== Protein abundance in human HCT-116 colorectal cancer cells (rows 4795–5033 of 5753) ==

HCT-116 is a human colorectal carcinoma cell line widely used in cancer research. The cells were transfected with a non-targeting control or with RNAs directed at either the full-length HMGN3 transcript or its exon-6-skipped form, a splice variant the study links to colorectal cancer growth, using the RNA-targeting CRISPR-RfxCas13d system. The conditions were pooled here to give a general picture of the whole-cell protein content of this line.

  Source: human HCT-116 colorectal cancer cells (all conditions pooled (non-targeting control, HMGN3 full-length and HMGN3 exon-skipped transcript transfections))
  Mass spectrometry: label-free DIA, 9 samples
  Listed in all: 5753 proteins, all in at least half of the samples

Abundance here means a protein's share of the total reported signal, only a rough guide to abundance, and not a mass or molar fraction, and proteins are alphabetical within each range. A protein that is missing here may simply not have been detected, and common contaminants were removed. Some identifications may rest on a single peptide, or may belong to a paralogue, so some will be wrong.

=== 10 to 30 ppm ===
  ABHD6, Monoacylglycerol lipase ABHD6 [Q9BV23]
  ACAD10, Acyl-CoA dehydrogenase family member 10 [Q6JQN1]
  ACAP2, Arf-GAP with coiled-coil, ANK repeat and PH domain-containing protein 2 [Q15057]
  ACBD6, Acyl-CoA-binding domain-containing protein 6 [Q9BR61]
  ADPGK, ADP-dependent glucokinase [Q9BRR6]
  AGAP3, Arf-GAP with GTPase, ANK repeat and PH domain-containing protein 3 [Q96P47]
  AHDC1, Transcription factor Gibbin [Q5TGY3]
  AKAP9, A-kinase anchor protein 9 [Q99996]
  ALG13, UDP-N-acetylglucosamine transferase subunit ALG13 [Q9NP73]
  ARG2, Arginase-2, mitochondrial [P78540]
  ARHGEF11, Rho guanine nucleotide exchange factor 11 [O15085]
  ARID1B, AT-rich interactive domain-containing protein 1B [Q8NFD5]
  ARID4B, AT-rich interactive domain-containing protein 4B [Q4LE39]
  ATF2, Cyclic AMP-dependent transcription factor ATF-2 [P15336]
  BCL10, B-cell lymphoma/leukemia 10 [O95999]
  BCL2L12, Bcl-2-like protein 12 [Q9HB09]
  BET1, BET1 homolog [O15155]
  BIRC5, Baculoviral IAP repeat-containing protein 5 [O15392]
  BOD1L1, Biorientation of chromosomes in cell division protein 1-like 1 [Q8NFC6]
  BPHL, Serine hydrolase BPHL [Q86WA6]
  BRD7, Bromodomain-containing protein 7 [Q9NPI1]
  BSDC1, BSD domain-containing protein 1 [Q9NW68]
  BSPRY, B box and SPRY domain-containing protein [Q5W0U4]
  C12orf29
  CACTIN, Splicing factor Cactin [Q8WUQ7]
  CAMLG, Guided entry of tail-anchored proteins factor CAMLG [P49069]
  CBX2, Chromobox protein homolog 2 [Q14781]
  CCNDBP1, Cyclin-D1-binding protein 1 [O95273]
  CCNL2, Cyclin-L2 [Q96S94]
  CDA, Cytidine deaminase [P32320]
  CDC42BPG, Serine/threonine-protein kinase MRCK gamma [Q6DT37]
  CDC42EP1, Cdc42 effector protein 1 [Q00587]
  CDC45, Cell division control protein 45 homolog [O75419]
  CDK6, Cyclin-dependent kinase 6 [Q00534]
  CLASRP, CLK4-associating serine/arginine rich protein [Q8N2M8]
  COL6A2, Collagen alpha-2(VI) chain [P12110]
  CRCP, DNA-directed RNA polymerase III subunit RPC9 [O75575]
  CRYL1, Lambda-crystallin homolog [Q9Y2S2]
  CTCF, Transcriptional repressor CTCF [P49711]
  DDX19A, ATP-dependent RNA helicase DDX19A [Q9NUU7]
  DNAJA4, DnaJ homolog subfamily A member 4 [Q8WW22]
  DROSHA, Ribonuclease 3 [Q9NRR4]
  EFR3A, Protein EFR3 homolog A [Q14156]
  EMSY, BRCA2-interacting transcriptional repressor EMSY [Q7Z589]
  ERBB2, Receptor tyrosine-protein kinase erbB-2 [P04626]
  ETNK1, Ethanolamine kinase 1 [Q9HBU6]
  FAM168A, Protein FAM168A [Q92567]
  FAM83B, Protein FAM83B [Q5T0W9]
  FGD4, FYVE, RhoGEF and PH domain-containing protein 4 [Q96M96]
  FIBP, Acidic fibroblast growth factor intracellular-binding protein [O43427]
  FN3KRP, Ketosamine-3-kinase [Q9HA64]
  FTSJ1, tRNA (cytidine(32)/guanosine(34)-2'-O)-methyltransferase [Q9UET6]
  FURIN, Furin [P09958]
  FUT8, Alpha-(1,6)-fucosyltransferase [Q9BYC5]
  FZD6, Frizzled-6 [O60353]
  GABPB1, GA-binding protein subunit beta-1 [Q06547]
  GNPAT, Dihydroxyacetone phosphate acyltransferase [O15228]
  GTF2H1, General transcription factor IIH subunit 1 [P32780]
  HAUS5, HAUS augmin-like complex subunit 5 [O94927]
  HEATR5B, HEAT repeat-containing protein 5B [Q9P2D3]
  HOMER3, Homer protein homolog 3 [Q9NSC5]
  HSD17B7, 3-keto-steroid reductase/17-beta-hydroxysteroid dehydrogenase 7 [P56937]
  HSPB11
  IL17RA, Interleukin-17 receptor A [Q96F46]
  INPPL1, Phosphatidylinositol 3,4,5-trisphosphate 5-phosphatase 2 [O15357]
  ITM2C, Integral membrane protein 2C [Q9NQX7]
  KIAA0319L, Dyslexia-associated protein KIAA0319-like protein [Q8IZA0]
  KLHL7, Kelch-like protein 7 [Q8IXQ5]
  LNPEP, Leucyl-cystinyl aminopeptidase [Q9UIQ6]
  LONP2, Lon protease homolog 2, peroxisomal [Q86WA8]
  MAGI1, Membrane-associated guanylate kinase, WW and PDZ domain-containing protein 1 [Q96QZ7]
  MAP1B, Microtubule-associated protein 1B [P46821]
  MAP3K7, Mitogen-activated protein kinase kinase kinase 7 [O43318]
  MAPRE2, Microtubule-associated protein RP/EB family member 2 [Q15555]
  MEAK7, MTOR-associated protein MEAK7 [Q6P9B6]
  MFN1, Mitofusin-1 [Q8IWA4]
  MICALL1, MICAL-like protein 1 [Q8N3F8]
  MICALL2, MICAL-like protein 2 [Q8IY33]
  MICU2, Calcium uptake protein 2, mitochondrial [Q8IYU8]
  MPC2, Mitochondrial pyruvate carrier 2 [O95563]
  MPV17L2, Mpv17-like protein 2 [Q567V2]
  MRPL14, Large ribosomal subunit protein uL14m [Q6P1L8]
  MRPL42, Large ribosomal subunit protein mL42 [Q9Y6G3]
  MSRA, Mitochondrial peptide methionine sulfoxide reductase [Q9UJ68]
  MTARC2, Mitochondrial amidoxime reducing component 2 [Q969Z3]
  MTERF1, Transcription termination factor 1, mitochondrial [Q99551]
  MTMR1, Phosphatidylinositol-3-phosphate phosphatase MTMR1 [Q13613]
  MTMR9, Myotubularin-related protein 9 [Q96QG7]
  MTUS1, Microtubule-associated tumor suppressor 1 [Q9ULD2]
  NECTIN3, Nectin-3 [Q9NQS3]
  NFAT5, Nuclear factor of activated T-cells 5 [O94916]
  NR2F6, Nuclear receptor subfamily 2 group F member 6 [P10588]
  OIP5, Protein Mis18-beta [O43482]
  ORC1, Origin recognition complex subunit 1 [Q13415]
  PDE4DIP, Myomegalin [Q5VU43]
  PDZD11, PDZ domain-containing protein 11 [Q5EBL8]
  PEX1, Peroxisomal ATPase PEX1 [O43933]
  PEX5, Peroxisomal targeting signal 1 receptor [P50542]
  PHF3, PHD finger protein 3 [Q92576]
  PIP4K2B, Phosphatidylinositol 5-phosphate 4-kinase type-2 beta [P78356]
  PLEKHA1, Pleckstrin homology domain-containing family A member 1 [Q9HB21]
  POLR3B, DNA-directed RNA polymerase III subunit RPC2 [Q9NW08]
  PPP1R21, Protein phosphatase 1 regulatory subunit 21 [Q6ZMI0]
  PRKD2, Serine/threonine-protein kinase D2 [Q9BZL6]
  PTGR2, Prostaglandin reductase 2 [Q8N8N7]
  PWWP3A, PWWP domain-containing DNA repair factor 3A [Q2TAK8]
  RAB3IL1, Guanine nucleotide exchange factor for Rab-3A [Q8TBN0]
  RABGAP1, Rab GTPase-activating protein 1 [Q9Y3P9]
  RAC3, Ras-related C3 botulinum toxin substrate 3 [P60763]
  RAD17, Cell cycle checkpoint protein RAD17 [O75943]
  RARS2, Probable arginine--tRNA ligase, mitochondrial [Q5T160]
  RASA1, Ras GTPase-activating protein 1 [P20936]
  RBIS, Ribosomal biogenesis factor [Q8N0T1]
  RBM4B, RNA-binding protein 4B [Q9BQ04]
  RELCH, RAB11-binding protein RELCH [Q9P260]
  RILPL1, RILP-like protein 1 [Q5EBL4]
  RMND1, Required for meiotic nuclear division protein 1 homolog [Q9NWS8]
  RNF10, E3 ubiquitin-protein ligase RNF10 [Q8N5U6]
  ROMO1, Reactive oxygen species modulator 1 [P60602]
  ROR2, Tyrosine-protein kinase transmembrane receptor ROR2 [Q01974]
  RP2, Protein XRP2 [O75695]
  RPS6KA1, Ribosomal protein S6 kinase alpha-1 [Q15418]
  RTN1, Reticulon-1 [Q16799]
  SCLY, Selenocysteine lyase [Q96I15]
  SELENOF, Selenoprotein F [O60613]
  SELENOO, Protein adenylyltransferase SelO, mitochondrial [Q9BVL4]
  SIPA1L1, Signal-induced proliferation-associated 1-like protein 1 [O43166]
  SIX4, Homeobox protein SIX4 [Q9UIU6]
  SKI, Ski oncogene [P12755]
  SLC25A30, Kidney mitochondrial carrier protein 1 [Q5SVS4]
  SMC6, Structural maintenance of chromosomes protein 6 [Q96SB8]
  SNX30, Sorting nexin-30 [Q5VWJ9]
  SOAT1, Sterol O-acyltransferase 1 [P35610]
  SSBP3, Single-stranded DNA-binding protein 3 [Q9BWW4]
  STK10, Serine/threonine-protein kinase 10 [O94804]
  STMN3, Stathmin-3 [Q9NZ72]
  STXBP4, Syntaxin-binding protein 4 [Q6ZWJ1]
  SUDS3, Sin3 histone deacetylase corepressor complex component SDS3 [Q9H7L9]
  TAGLN, Transgelin [Q01995]
  TAOK3, Serine/threonine-protein kinase TAO3 [Q9H2K8]
  TBC1D23, TBC1 domain family member 23 [Q9NUY8]
  TDRKH, Tudor and KH domain-containing protein [Q9Y2W6]
  TMEM209, Transmembrane protein 209 [Q96SK2]
  TNFRSF10D, Tumor necrosis factor receptor superfamily member 10D [Q9UBN6]
  TPMT, Thiopurine S-methyltransferase [P51580]
  TRIM27, Zinc finger protein RFP [P14373]
  UBE2G1, Ubiquitin-conjugating enzyme E2 G1 [P62253]
  UBE2J1, Ubiquitin-conjugating enzyme E2 J1 [Q9Y385]
  UQCC1, Ubiquinol-cytochrome c reductase complex assembly factor 1 [Q9NVA1]
  VPS26C, Vacuolar protein sorting-associated protein 26C [O14972]
  VPS37B, Vacuolar protein sorting-associated protein 37B [Q9H9H4]
  ZCCHC10, Zinc finger CCHC domain-containing protein 10 [Q8TBK6]
  ZHX2, Zinc fingers and homeoboxes protein 2 [Q9Y6X8]
  ZNF292, Zinc finger protein 292 [O60281]
  ZNHIT3, Zinc finger HIT domain-containing protein 3 [Q15649]

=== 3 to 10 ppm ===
  ACAD11, Acyl-CoA dehydrogenase family member 11 [Q709F0]
  ACSF2, Medium-chain acyl-CoA ligase ACSF2, mitochondrial [Q96CM8]
  AMOTL1, Angiomotin-like protein 1 [Q8IY63]
  ANKLE2, Ankyrin repeat and LEM domain-containing protein 2 [Q86XL3]
  APC, Adenomatous polyposis coli protein [P25054]
  ATXN3, Ataxin-3 [P54252]
  AURKA, Aurora kinase A [O14965]
  CASKIN2, Caskin-2 [Q8WXE0]
  CASP6, Caspase-6 [P55212]
  CDAN1, Codanin-1 [Q8IWY9]
  CEP43, Centrosomal protein 43 [O95684]
  ELFN2, Protein phosphatase 1 regulatory subunit 29 [Q5R3F8]
  ELP6, Elongator complex protein 6 [Q0PNE2]
  FAM234A, Protein FAM234A [Q9H0X4]
  FER, Tyrosine-protein kinase Fer [P16591]
  FHIT, Bis(5'-adenosyl)-triphosphatase [P49789]
  FRMD8, FERM domain-containing protein 8 [Q9BZ67]
  GAL, Galanin peptides [P22466]
  GCC2, GRIP and coiled-coil domain-containing protein 2 [Q8IWJ2]
  GEMIN7, Gem-associated protein 7 [Q9H840]
  GET1, Guided entry of tail-anchored proteins factor 1 [O00258]
  GNB1L, Guanine nucleotide-binding protein subunit beta-like protein 1 [Q9BYB4]
  GPATCH1, G patch domain-containing protein 1 [Q9BRR8]
  GPR180, Integral membrane protein GPR180 [Q86V85]
  GPX4, Phospholipid hydroperoxide glutathione peroxidase GPX4 [P36969]
  IFIT1, Antiviral innate immune response effector IFIT1 [P09914]
  INTS9, Integrator complex subunit 9 [Q9NV88]
  KATNA1, Katanin p60 ATPase-containing subunit A1 [O75449]
  KLF5, Krueppel-like factor 5 [Q13887]
  MALSU1, Mitochondrial assembly of ribosomal large subunit protein 1 [Q96EH3]
  MAP3K4, Mitogen-activated protein kinase kinase kinase 4 [Q9Y6R4]
  MAP7D3, MAP7 domain-containing protein 3 [Q8IWC1]
  MEA1, Male-enhanced antigen 1 [Q16626]
  MOCS3, Adenylyltransferase and sulfurtransferase MOCS3 [O95396]
  MT-ND3, NADH-ubiquinone oxidoreductase chain 3 [P03897]
  MTERF4, Transcription termination factor 4, mitochondrial [Q7Z6M4]
  MYD88, Myeloid differentiation primary response protein MyD88 [Q99836]
  NADK, NAD kinase [O95544]
  NBN, Nibrin [O60934]
  NCAPH2, Condensin-2 complex subunit H2 [Q6IBW4]
  NCDN, Neurochondrin [Q9UBB6]
  NCKIPSD, NCK-interacting protein with SH3 domain [Q9NZQ3]
  OXNAD1, Oxidoreductase NAD-binding domain-containing protein 1 [Q96HP4]
  PARD3, Partitioning defective 3 homolog [Q8TEW0]
  PBX2, Pre-B-cell leukemia transcription factor 2 [P40425]
  PCYOX1L, Prenylcysteine oxidase 1-like [Q8NBM8]
  PPDPF, Pancreatic progenitor cell differentiation and proliferation factor [Q9H3Y8]
  PSEN1, Presenilin-1 [P49768]
  PSMG4, Proteasome assembly chaperone 4 [Q5JS54]
  PUSL1, tRNA pseudouridine synthase-like 1 [Q8N0Z8]
  R3HDM1, R3H domain-containing protein 1 [Q15032]
  RABAC1, Prenylated Rab acceptor protein 1 [Q9UI14]
  RALGAPB, Ral GTPase-activating protein subunit beta [Q86X10]
  RGPD6
  RHBDD2, Rhomboid domain-containing protein 2 [Q6NTF9]
  RNASEH1, Ribonuclease H1 [O60930]
  RNF14, E3 ubiquitin-protein ligase RNF14 [Q9UBS8]
  RNF181, E3 ubiquitin-protein ligase RNF181 [Q9P0P0]
  RPL36A, Large ribosomal subunit protein eL42 [P83881]
  RUNX1, Runt-related transcription factor 1 [Q01196]
  SBNO1, Protein strawberry notch homolog 1 [A3KN83]
  SHOC2, Leucine-rich repeat protein SHOC-2 [Q9UQ13]
  SHROOM1, Protein Shroom1 [Q2M3G4]
  SKA1, SKA complex subunit 1 [Q96BD8]
  SP1, Transcription factor Sp1 [P08047]
  SRGAP2, SLIT-ROBO Rho GTPase-activating protein 2 [O75044]
  SS18L2, SS18-like protein 2 [Q9UHA2]
  TAOK2, Serine/threonine-protein kinase TAO2 [Q9UL54]
  TAX1BP1, Tax1-binding protein 1 [Q86VP1]
  TCAF1, TRPM8 channel-associated factor 1 [Q9Y4C2]
  TNIK, TRAF2 and NCK-interacting protein kinase [Q9UKE5]
  TRADD, Tumor necrosis factor receptor type 1-associated DEATH domain protein [Q15628]
  TRAPPC12, Trafficking protein particle complex subunit 12 [Q8WVT3]
  TRMT61B, tRNA (adenine(58)-N(1))-methyltransferase, mitochondrial [Q9BVS5]
  TSC22D2, TSC22 domain family protein 2 [O75157]
  TTC26
  TWSG1, Twisted gastrulation protein homolog 1 [Q9GZX9]
  UXT, Protein UXT [Q9UBK9]
  VARS2, Valine--tRNA ligase, mitochondrial [Q5ST30]
  WASF1, Actin-binding protein WASF1 [Q92558]
  WDR37, WD repeat-containing protein 37 [Q9Y2I8]
  WDR91, WD repeat-containing protein 91 [A4D1P6]
  ZNF281, Zinc finger protein 281 [Q9Y2X9]
  ZNF830, Zinc finger protein 830 [Q96NB3]